Effect of 28 h of the synthetic androgen R1881 on the proteome of hormone-deprived human VCaP cells (rows 1–365 of 731)

VCaP is a human prostate cancer cell line whose growth and gene expression are driven by an amplified wild-type androgen receptor. The cells were hormone-starved for two days and then treated with 1 nM R1881, a potent synthetic androgen, or with the DMSO vehicle for 28 hours. Protein levels in whole-cell lysates were measured by label-free proteomics.

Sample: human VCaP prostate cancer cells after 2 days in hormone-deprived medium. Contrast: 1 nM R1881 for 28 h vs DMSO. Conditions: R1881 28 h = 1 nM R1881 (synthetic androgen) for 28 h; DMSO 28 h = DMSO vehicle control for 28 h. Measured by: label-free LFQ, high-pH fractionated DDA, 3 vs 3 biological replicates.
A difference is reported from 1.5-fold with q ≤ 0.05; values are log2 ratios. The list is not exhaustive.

Of 6984 proteins tested, 524 were higher and 207 lower in “R1881 28 h” than in “DMSO 28 h”.

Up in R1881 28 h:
gene	protein	log2_ratio	replicates_agreeing
STEAP4	Metalloreductase STEAP4	+5.0	3/3
NCAPD3	Condensin-2 complex subunit D3	+3.5	3/3
MICAL1	[F-actin]-monooxygenase MICAL1	+3.4	3/3
AZGP1	Zinc-alpha-2-glycoprotein	+3.1	3/3
SLC26A2	Sulfate transporter	+3.1	3/3
LIFR	Leukemia inhibitory factor receptor	+3.0	3/3
LDLR	Low-density lipoprotein receptor	+2.8	3/3
TMPRSS2	Transmembrane protease serine 2	+2.7	3/3
SPOCK1	Testican-1	+2.7	3/3
FKBP5	Peptidyl-prolyl cis-trans isomerase FKBP5	+2.6	3/3
TESC	Calcineurin B homologous protein 3	+2.4	3/3
SDK1	Protein sidekick-1	+2.4	3/3
LRIG1	Leucine-rich repeats and immunoglobulin-like domains protein 1	+2.3	3/3
CREB3L4	Cyclic AMP-responsive element-binding protein 3-like protein 4	+2.3	3/3
SOX9	Transcription factor SOX-9	+2.3	3/3
NR4A1	Nuclear receptor subfamily 4immunitygroup A member 1	+2.2	3/3
ACSL3	Fatty acid CoA ligase Acsl3	+2.2	3/3
GNMT	Glycine N-methyltransferase	+2.2	3/3
HMGCS1	Hydroxymethylglutaryl-CoA synthase, cytoplasmic	+2.1	3/3
MME	Neprilysin	+2.1	3/3
LRRC26	Leucine-rich repeat-containing protein 26	+2.1	3/3
YIPF1	Protein YIPF1	+2.1	3/3
AGR2	Anterior gradient protein 2 homolog	+2.1	3/3
ORMDL2	ORM1-like protein 2	+2.0	3/3
GJB1	Gap junction beta-1 protein	+2.0	3/3
SCD	Stearoyl-CoA desaturase	+1.9	3/3
CORO1B	Coronin-1B	+1.9	3/3
SEC24D	Protein transport protein Sec24D	+1.9	3/3
SMOC2	SPARC-related modular calcium-binding protein 2	+1.9	3/3
MSMO1	Methylsterol monooxygenase 1	+1.9	3/3
DHCR24	Delta(24)-sterol reductase	+1.8	3/3
FASN	Fatty acid synthase	+1.8	3/3
SH3YL1	SH3 domain-containing YSC84-like protein 1	+1.8	3/3
ACAD8	Isobutyryl-CoA dehydrogenase, mitochondrial	+1.7	3/3
PCDH1	Protocadherin-1	+1.7	3/3
CASD1	N-acetylneuraminate (7)9-O-acetyltransferase	+1.7	3/3
GNE	Bifunctional UDP-N-acetylglucosamine 2-epimerase/N-acetylmannosamine kinase	+1.6	3/3
B2M	Beta-2-microglobulin	+1.6	3/3
ERG	Transcriptional regulator ERG	+1.6	3/3
SEC61G	Protein transport protein Sec61 subunit gamma	+1.6	3/3
ACOX1	Peroxisomal acyl-coenzyme A oxidase 1	+1.6	3/3
NARF	Nuclear prelamin A recognition factor	+1.6	3/3
IDI1	Isopentenyl-diphosphate Delta-isomerase 1	+1.6	3/3
TMCC3	Transmembrane and coiled-coil domain protein 3	+1.6	3/3
ELL2	RNA polymerase II elongation factor ELL2	+1.6	3/3
FGD4	FYVE, RhoGEF and PH domain-containing protein 4	+1.6	3/3
FPGS	Folylpolyglutamate synthase, mitochondrial	+1.6	3/3
SLC22A5	Organic cation/carnitine transporter 2	+1.5	3/3
RDH10	Retinol dehydrogenase 10	+1.5	3/3
NEK3	Serine/threonine-protein kinase Nek3	+1.5	3/3
CRELD2	Protein disulfide isomerase CRELD2	+1.5	3/3
GABARAP	Gamma-aminobutyric acid receptor-associated protein	+1.5	3/3
ZNF761	Zinc finger protein 761	+1.5	3/3
TAX1BP1	Tax1-binding protein 1	+1.5	3/3
DNAJC3	DnaJ homolog subfamily C member 3	+1.5	3/3
KLK2	Kallikrein-2	+1.5	3/3
TSC22D1	TSC22 domain family protein 1	+1.5	3/3
SLC27A3	Long-chain fatty acid transport protein 3	+1.5	3/3
FDFT1	Squalene synthase	+1.5	3/3
SLC45A3	Solute carrier family 45 member 3	+1.4	3/3
MAP3K6	Mitogen-activated protein kinase kinase kinase 6	+1.4	3/3
PIK3AP1	Phosphoinositide 3-kinase adapter protein 1	+1.4	3/3
OTUD7B	OTU domain-containing protein 7B	+1.4	3/3
PFKFB2	6-phosphofructo-2-kinase/fructose-2,6-bisphosphatase 2	+1.4	3/3
CST3	Cystatin-C	+1.4	3/3
MAP1B	Microtubule-associated protein 1B	+1.4	3/3
GABARAPL2	Gamma-aminobutyric acid receptor-associated protein-like 2	+1.4	3/3
NECTIN2	Nectin-2	+1.4	3/3
BMPR1B	Bone morphogenetic protein receptor type-1B	+1.4	3/3
FADS1	Acyl-CoA (8-3)-desaturase	+1.4	3/3
SORT1	Sortilin	+1.4	3/3
GFPT1	Glutamine--fructose-6-phosphate aminotransferase [isomerizing] 1	+1.4	3/3
ZNF525	Zinc finger protein 525	+1.4	3/3
NUCB2	Nucleobindin-2	+1.4	3/3
CYTH1	Cytohesin-1	+1.4	3/3
TMEM167B	Protein kish-B	+1.3	3/3
KRT19	Keratin, type I cytoskeletal 19	+1.3	3/3
RRBP1	Ribosome-binding protein 1	+1.3	3/3
SDF2L1	Stromal cell-derived factor 2-like protein 1	+1.3	3/3
TCAF1	TRPM8 channel-associated factor 1	+1.3	3/3
TP53I11	Tumor protein p53-inducible protein 11	+1.3	3/3
RHPN2	Rhophilin-2	+1.3	3/3
SQLE	Squalene monooxygenase	+1.3	3/3
HERPUD1	Homocysteine-responsive endoplasmic reticulum-resident ubiquitin-like domain member 1 protein	+1.3	3/3
ATG13	Autophagy-related protein 13	+1.3	3/3
ANXA2	Annexin A2	+1.3	3/3
EGFR	Epidermal growth factor receptor	+1.3	3/3
SQSTM1	Sequestosome-1	+1.3	3/3
ATP7B	Copper-transporting ATPase 2	+1.3	3/3
CDC42EP3	Cdc42 effector protein 3	+1.3	3/3
COX17	Cytochrome c oxidase copper chaperone	+1.3	2/2
MBOAT2	Membrane-bound glycerophospholipid O-acyltransferase 2	+1.3	3/3
HERC3	Probable E3 ubiquitin-protein ligase HERC3	+1.3	3/3
OTULINL	Inactive ubiquitin thioesterase OTULINL	+1.3	3/3
ALDH1A3	Retinaldehyde dehydrogenase 3	+1.2	3/3
NDRG1	Protein NDRG1	+1.2	3/3
MAP7D1	MAP7 domain-containing protein 1	+1.2	3/3
HPGD	15-hydroxyprostaglandin dehydrogenase [NAD(+)]	+1.2	3/3
SASH1	SAM and SH3 domain-containing protein 1	+1.2	3/3
SLC4A2	Anion exchange protein 2	+1.2	3/3
KCTD21	BTB/POZ domain-containing protein KCTD21	+1.2	3/3
TRPM8	Transient receptor potential cation channel subfamily M member 8	+1.2	3/3
CXADR	Coxsackievirus and adenovirus receptor	+1.2	3/3
RAP1GAP	Rap1 GTPase-activating protein 1	+1.2	3/3
FRK	Tyrosine-protein kinase FRK	+1.2	3/3
HK2	Hexokinase-2	+1.2	3/3
TUT7	Terminal uridylyltransferase 7	+1.2	3/3
PPL	Periplakin	+1.2	3/3
SPDEF	SAM pointed domain-containing Ets transcription factor	+1.2	3/3
SOX4	Transcription factor SOX-4	+1.2	3/3
ATG101	Autophagy-related protein 101	+1.2	3/3
SMIM26	Small integral membrane protein 26	+1.2	3/3
ANKRD10	Ankyrin repeat domain-containing protein 10	+1.2	3/3
LIG4	DNA ligase 4	+1.2	3/3
MGAT1	Alpha-1,3-mannosyl-glycoprotein 2-beta-N-acetylglucosaminyltransferase	+1.2	3/3
FAM184B	Protein FAM184B	+1.2	3/3
DNAJC10	DnaJ homolog subfamily C member 10	+1.2	3/3
LRRFIP2	Leucine-rich repeat flightless-interacting protein 2	+1.2	3/3
PLAAT3	Phospholipase A and acyltransferase 3	+1.2	3/3
SH3BP4	SH3 domain-binding protein 4	+1.2	3/3
THYN1	Thymocyte nuclear protein 1	+1.1	3/3
NDFIP2	NEDD4 family-interacting protein 2	+1.1	3/3
CARMIL1	F-actin-uncapping protein LRRC16A	+1.1	3/3
SECISBP2L	Selenocysteine insertion sequence-binding protein 2-like	+1.1	3/3
VCL	Vinculin	+1.1	3/3
DBI	Acyl-CoA-binding protein	+1.1	3/3
HID1	Protein HID1	+1.1	3/3
SHROOM3	Protein Shroom3	+1.1	3/3
RENBP	N-acylglucosamine 2-epimerase	+1.1	3/3
IFNGR1	Interferon gamma receptor 1	+1.1	3/3
PACSIN1	Protein kinase C and casein kinase substrate in neurons protein 1	+1.1	3/3
CKB	Creatine kinase B-type	+1.1	3/3
SEC24A	Protein transport protein Sec24A	+1.1	3/3
SEC23B	Protein transport protein Sec23B	+1.1	3/3
HOMER2	Homer protein homolog 2	+1.1	3/3
SEC14L2	SEC14-like protein 2	+1.1	3/3
UAP1	UDP-N-acetylhexosamine pyrophosphorylase	+1.1	3/3
SRPRA	Signal recognition particle receptor subunit alpha	+1.1	3/3
TGM2	Protein-glutamine gamma-glutamyltransferase 2	+1.1	3/3
RAB11A	Ras-related protein Rab-11A	+1.1	3/3
LGMN	Legumain	+1.1	3/3
NTAQ1	Protein N-terminal glutamine amidohydrolase	+1.1	2/2
NHERF2	Na(+)/H(+) exchange regulatory cofactor NHE-RF2	+1.1	3/3
IREB2	Iron-responsive element-binding protein 2	+1.1	3/3
NIBAN1	Protein Niban 1	+1.1	3/3
TPT1	Translationally-controlled tumor protein	+1.0	3/3
PDCD4	Programmed cell death protein 4	+1.0	3/3
CDC42EP4	Cdc42 effector protein 4	+1.0	3/3
MTHFR	Methylenetetrahydrofolate reductase (NADPH)	+1.0	3/3
RASSF3	Ras association domain-containing protein 3	+1.0	3/3
NECTIN3	Nectin-3	+1.0	3/3
EMC7	Endoplasmic reticulum membrane protein complex subunit 7	+1.0	3/3
SURF4	Surfeit locus protein 4	+1.0	3/3
GPCPD1	Glycerophosphocholine phosphodiesterase GPCPD1	+1.0	3/3
SYNJ1	Synaptojanin-1	+1.0	3/3
STAP2	Signal-transducing adaptor protein 2	+1.0	3/3
ENG	Endoglin	+1.0	3/3
SYP	Synaptophysin	+1.0	3/3
OAT	Ornithine aminotransferase, mitochondrial	+1.0	3/3
STX5	Syntaxin-5	+1.0	3/3
ATG4B	Cysteine protease ATG4B	+1.0	3/3
MANF	Mesencephalic astrocyte-derived neurotrophic factor	+1.0	3/3
ZNF827	Zinc finger protein 827	+1.0	3/3
GNB2	Guanine nucleotide-binding protein G(I)/G(S)/G(T) subunit beta-2	+1.0	3/3
PHYHIPL	Phytanoyl-CoA hydroxylase-interacting protein-like	+1.0	3/3
SPCS1	Signal peptidase complex subunit 1	+1.0	3/3
SAR1B	Small COPII coat GTPase SAR1B	+1.0	3/3
TRAM1	Translocating chain-associated membrane protein 1	+1.0	3/3
PEX13	Peroxisomal membrane protein PEX13	+1.0	3/3
HYOU1	Hypoxia up-regulated protein 1	+1.0	3/3
HM13	Signal peptide peptidase	+1.0	3/3
PTOV1	Prostate tumor-overexpressed gene 1 protein	+1.0	3/3
SH3TC1	SH3 domain and tetratricopeptide repeat-containing protein 1	+1.0	3/3
USP32	Ubiquitin carboxyl-terminal hydrolase 32	+1.0	3/3
GIPC1	PDZ domain-containing protein GIPC1	+1.0	3/3
EPS8L1	Epidermal growth factor receptor kinase substrate 8-like protein 1	+1.0	3/3
SPCS2	Signal peptidase complex subunit 2	+1.0	3/3

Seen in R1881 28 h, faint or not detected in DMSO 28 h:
symbol	description	replicates_detected
HLA-B	HLA class I histocompatibility antigen, B alpha chain	3/3
CYLD	Ubiquitin carboxyl-terminal hydrolase CYLD	3/3
KLK3	Prostate-specific antigen	3/3
HS6ST1	Heparan-sulfate 6-O-sulfotransferase 1	3/3
VMA12	Vacuolar ATPase assembly protein VMA12	3/3
B4GALNT3	Beta-1,4-N-acetylgalactosaminyltransferase 3	3/3
FADS2	Acyl-CoA 6-desaturase	3/3
SLC15A2	Solute carrier family 15 member 2	3/3
ORMDL3	ORM1-like protein 3	3/3
PTPRM	Receptor-type tyrosine-protein phosphatase mu	3/3
CDKN1A	Cyclin-dependent kinase inhibitor 1	3/3

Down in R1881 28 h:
gene_name	protein_name	log2_ratio	replicates_agreeing
IGFBP3	Insulin-like growth factor-binding protein 3	-2.6	2/2
CEP128	Centrosomal protein of 128 kDa	-2.1	3/3
ENSP00000480676.1		-1.9	3/3
PLA1A	Phospholipase A1 member A	-1.7	3/3
IGFBP2	Insulin-like growth factor-binding protein 2	-1.7	3/3
ZNF770	Zinc finger protein 770	-1.6	3/3
FBLN2	Fibulin-2	-1.6	3/3
BUB1B	Mitotic checkpoint serine/threonine-protein kinase BUB1 beta	-1.5	2/2
TMEM63A	Mechanosensitive cation channel TMEM63A	-1.5	3/3
SESN3	Sestrin-3	-1.4	3/3
TFAP4	Transcription factor AP-4	-1.4	3/3
ZNF503	Zinc finger protein 503	-1.4	3/3
CCNB1	G2/mitotic-specific cyclin-B1	-1.4	3/3
GPC6	Glypican-6	-1.4	3/3
MRPL42	Large ribosomal subunit protein mL42	-1.3	3/3
ZSCAN26	Zinc finger and SCAN domain-containing protein 26	-1.3	3/3
TPX2	Targeting protein for Xklp2	-1.2	3/3
CA8	Carbonic anhydrase-related protein	-1.2	3/3
PPFIA2	Liprin-alpha-2	-1.2	3/3
TP53	Cellular tumor antigen p53	-1.1	3/3
AR	Androgen receptor	-1.1	3/3
PRKAR1B	cAMP-dependent protein kinase type I-beta regulatory subunit	-1.1	3/3
UGT8	2-hydroxyacylsphingosine 1-beta-galactosyltransferase	-1.1	3/3
SETDB2	Histone-lysine N-methyltransferase SETDB2	-1.1	3/3
NTHL1	Endonuclease III-like protein 1	-1.1	3/3
METAP1D	Methionine aminopeptidase 1D, mitochondrial	-1.1	3/3
NUSAP1	Nucleolar and spindle-associated protein 1	-1.1	3/3
COL6A1	Collagen alpha-1(VI) chain	-1.1	3/3
ZNF667	Zinc finger protein 667	-1.1	3/3
ZNF385B	Zinc finger protein 385B	-1.0	3/3
MACIR	Macrophage immunometabolism regulator	-1.0	3/3
NUF2	Kinetochore protein Nuf2	-1.0	3/3
RASAL2	Ras GTPase-activating protein nGAP	-1.0	3/3
SPC24	Kinetochore protein Spc24	-1.0	3/3
ITM2A	Integral membrane protein 2A	-1.0	3/3
ARG2	Arginase-2, mitochondrial	-1.0	3/3
IFRD1	Interferon-related developmental regulator 1	-1.0	3/3
COLEC12	Collectin-12	-1.0	3/3
TTK	Dual specificity protein kinase TTK	-1.0	3/3
DEPTOR	DEP domain-containing mTOR-interacting protein	-0.9	3/3
FHOD3	FH1/FH2 domain-containing protein 3	-0.9	3/3
ZNF146	Zinc finger protein OZF	-0.9	3/3
ABRACL	Costars family protein ABRACL	-0.9	2/2
GNL3	Guanine nucleotide-binding protein-like 3	-0.9	3/3
ENSP00000489269.1		-0.9	3/3
PATZ1	POZ-, AT hook-, and zinc finger-containing protein 1	-0.9	3/3
CBX6	Chromobox protein homolog 6	-0.9	2/2
TMEM45B	Transmembrane protein 45B	-0.9	3/3
COQ8A	Atypical kinase COQ8A, mitochondrial	-0.9	3/3
NAALAD2	N-acetylated-alpha-linked acidic dipeptidase 2	-0.9	3/3
ZNHIT6	Box C/D snoRNA protein 1	-0.9	3/3
ZFP36L2	mRNA decay activator protein ZFP36L2	-0.9	3/3
RPUSD3	Mitochondrial mRNA pseudouridine synthase RPUSD3	-0.9	3/3
H1-10	Histone H1.10	-0.9	3/3
AK5	Adenylate kinase isoenzyme 5	-0.9	3/3
CEP83	Centrosomal protein of 83 kDa	-0.9	3/3
CDCA3	Cell division cycle-associated protein 3	-0.9	2/2
LIPT2	Octanoyl-[acyl-carrier-protein]:protein N-octanoyltransferase LIPT2, mitochondrial	-0.9	2/2
ZNF526	Zinc finger protein 526	-0.9	3/3
SLC29A1	Equilibrative nucleoside transporter 1	-0.9	3/3
ZNF331	Zinc finger protein 331	-0.9	3/3
ALKBH2	DNA oxidative demethylase ALKBH2	-0.9	3/3
BRIP1	Fanconi anemia group J protein	-0.9	2/2
ZNF302	Zinc finger protein 302	-0.8	3/3
NEDD9	Enhancer of filamentation 1	-0.8	3/3
NDC80	Kinetochore protein NDC80 homolog	-0.8	3/3
FBXO44	F-box only protein 44	-0.8	3/3
TCEA2	Transcription elongation factor A protein 2	-0.8	2/2
BLOC1S4	Biogenesis of lysosome-related organelles complex 1 subunit 4	-0.8	3/3
CAPRIN2	Caprin-2	-0.8	3/3
SUGCT	Succinyl-CoA:glutarate CoA-transferase	-0.8	3/3
SPIN2A/SPIN2B	Spindlin-2A	-0.8	2/2
MRPL57	Large ribosomal subunit protein mL63	-0.8	3/3
MNT	Max-binding protein MNT	-0.8	3/3
HBP1	HMG box-containing protein 1	-0.8	3/3
TMA16	Translation machinery-associated protein 16	-0.8	3/3
CDC25C	M-phase inducer phosphatase 3	-0.8	3/3
LTBP3	Latent-transforming growth factor beta-binding protein 3	-0.8	2/2
UNC93B1	Protein unc-93 homolog B1	-0.8	3/3
ENOX1	Ecto-NOX disulfide-thiol exchanger 1	-0.8	3/3
ZNF768	Zinc finger protein 768	-0.8	3/3
USP13	Ubiquitin carboxyl-terminal hydrolase 13	-0.8	3/3
IFRD2	Interferon-related developmental regulator 2	-0.8	3/3
ENSP00000397839.1		-0.8	3/3
CAMKV	CaM kinase-like vesicle-associated protein	-0.8	3/3
RTL8C/RTL8B	Retrotransposon Gag-like protein 8C	-0.8	3/3
EPHA4	Ephrin type-A receptor 4	-0.8	2/2
DTX3	Probable E3 ubiquitin-protein ligase DTX3	-0.8	3/3
KAT14	Cysteine-rich protein 2-binding protein	-0.8	3/3
L3MBTL3	Lethal(3)malignant brain tumor-like protein 3	-0.8	3/3
GMNN	Geminin	-0.8	3/3
APOBEC3B	DNA dC->dU-editing enzyme APOBEC-3B	-0.8	3/3
UXS1	UDP-glucuronic acid decarboxylase 1	-0.8	3/3
ZSWIM9	Uncharacterized protein ZSWIM9	-0.8	3/3
FAM110B	Protein FAM110B	-0.8	3/3
TYSND1	Peroxisomal leader peptide-processing protease	-0.8	3/3
CETN3	Centrin-3	-0.8	3/3
CALM3/CALM1/CALM2	Calmodulin-3	-0.8	3/3
CEP250	Centrosome-associated protein CEP250	-0.8	3/3
MINK1	Misshapen-like kinase 1	-0.8	3/3
ARHGEF17	Rho guanine nucleotide exchange factor 17	-0.8	3/3
KAT2A	Histone acetyltransferase KAT2A	-0.8	3/3
ZNF566	Zinc finger protein 566	-0.8	3/3
TCEAL4	Transcription elongation factor A protein-like 4	-0.8	3/3
NMES1	Normal mucosa of esophagus-specific gene 1 protein	-0.8	3/3
ELF2	ETS-related transcription factor Elf-2	-0.7	3/3
NOP16	Nucleolar protein 16	-0.7	3/3
POLR3GL	DNA-directed RNA polymerase III subunit RPC7-like	-0.7	3/3
CMSS1	Protein CMSS1	-0.7	3/3
SLC25A36	Solute carrier family 25 member 36	-0.7	3/3
CHGA	Chromogranin-A	-0.7	3/3
CDH4	Cadherin-4	-0.7	3/3
ZKSCAN8	Zinc finger protein with KRAB and SCAN domains 8	-0.7	3/3
MRPS28	Small ribosomal subunit protein bS1m	-0.7	3/3
MID1	E3 ubiquitin-protein ligase Midline-1	-0.7	3/3
PRMT6	Protein arginine N-methyltransferase 6	-0.7	3/3
NSUN6	tRNA (cytosine(72)-C(5))-methyltransferase NSUN6	-0.7	3/3
MCAM	Cell surface glycoprotein MUC18	-0.7	3/3
SINHCAF	SIN3-HDAC complex-associated factor	-0.7	3/3
HSPG2	Basement membrane-specific heparan sulfate proteoglycan core protein	-0.7	3/3
PALM2AKAP2	PALM2-AKAP2 fusion protein	-0.7	3/3
ZNF3	Zinc finger protein 3	-0.7	3/3
DIMT1	Dimethyladenosine transferase	-0.7	3/3
AGPAT5	1-acyl-sn-glycerol-3-phosphate acyltransferase epsilon	-0.7	3/3
POLG2	DNA polymerase subunit gamma-2	-0.7	3/3
KIF20A	Kinesin-like protein KIF20A	-0.7	3/3
RECQL5	ATP-dependent DNA helicase Q5	-0.7	3/3
PODXL2	Podocalyxin-like protein 2	-0.7	3/3
CGREF1	Cell growth regulator with EF hand domain protein 1	-0.7	3/3
SSTR5	Somatostatin receptor type 5	-0.7	3/3
MRPS33	Small ribosomal subunit protein mS33	-0.7	3/3
TLX1	T-cell leukemia homeobox protein 1	-0.7	3/3
CADM1	Cell adhesion molecule 1	-0.7	3/3
SLC4A10	Sodium-driven chloride bicarbonate exchanger	-0.7	3/3
IRS2	Insulin receptor substrate 2	-0.7	3/3
CIP2A	Protein CIP2A	-0.7	3/3
MAP7D2	MAP7 domain-containing protein 2	-0.7	3/3
ARHGAP29	Rho GTPase-activating protein 29	-0.7	3/3
FLNC	Filamin-C	-0.7	3/3
MPP1	55 kDa erythrocyte membrane protein	-0.7	3/3
USP36	Ubiquitin carboxyl-terminal hydrolase 36	-0.7	3/3
CHGB	Secretogranin-1	-0.7	3/3
ENSP00000309757.6		-0.7	3/3
FAS	Tumor necrosis factor receptor superfamily member 6	-0.7	3/3
KIF15	Kinesin-like protein KIF15	-0.7	3/3
ELAVL2/ELAVL4	ELAV-like protein 2	-0.7	3/3
GPRIN2	G protein-regulated inducer of neurite outgrowth 2	-0.7	3/3
SNAP25	Synaptosomal-associated protein 25	-0.7	3/3
CIZ1	Cip1-interacting zinc finger protein	-0.7	3/3
AGAP1	Arf-GAP with GTPase, ANK repeat and PH domain-containing protein 1	-0.7	3/3
MRM1	rRNA methyltransferase 1, mitochondrial	-0.7	3/3
TRUB2	Pseudouridylate synthase TRUB2, mitochondrial	-0.7	3/3
RACGAP1	Rac GTPase-activating protein 1	-0.7	3/3
NDUFA5	NADH dehydrogenase [ubiquinone] 1 alpha subcomplex subunit 5	-0.7	3/3
CBR4	3-oxoacyl-[acyl-carrier-protein] reductase	-0.7	3/3
RBX1	E3 ubiquitin-protein ligase RBX1	-0.7	3/3
PDK1	[Pyruvate dehydrogenase (acetyl-transferring)] kinase isozyme 1, mitochondrial	-0.7	3/3
CYTH3	Cytohesin-3	-0.7	3/3
CLU	Clusterin	-0.7	3/3
ZNF22	Zinc finger protein 22	-0.7	3/3
RABEPK	Rab9 effector protein with kelch motifs	-0.7	3/3
ENTR1	Endosome-associated-trafficking regulator 1	-0.7	3/3
SURF6	Surfeit locus protein 6	-0.7	3/3
VGLL4	Transcription cofactor vestigial-like protein 4	-0.7	3/3
CENPF	Centromere protein F	-0.6	3/3
CDCA8	Borealin	-0.6	3/3
MLLT3	Protein AF-9	-0.6	3/3
IHH	Indian hedgehog protein	-0.6	3/3
BOD1	Biorientation of chromosomes in cell division protein 1	-0.6	3/3
OARD1	ADP-ribose glycohydrolase OARD1	-0.6	3/3
MRPL33	Large ribosomal subunit protein bL33m	-0.6	3/3
KIF11	Kinesin-like protein KIF11	-0.6	3/3
TFB2M	Dimethyladenosine transferase 2, mitochondrial	-0.6	3/3
KIFC1	Kinesin-like protein KIFC1	-0.6	3/3
FTH1	Ferritin heavy chain	-0.6	3/3
CACNA2D2	Voltage-dependent calcium channel subunit alpha-2/delta-2	-0.6	3/3
METTL26	Methyltransferase-like 26	-0.6	3/3

Canonical androgen-induced proteins increase, including STEAP4, TMPRSS2, FKBP5, AZGP1 and AGR2. Prostate-specific antigen (KLK3) is detected only in treated cells. Lipid and sterol synthesis enzymes (HMGCS1, SCD, ACSL3, FADS2) rise with the LDL receptor, whereas several mitotic proteins such as cyclin B1, BUB1B, TPX2 and NUSAP1 decrease alongside the androgen receptor itself.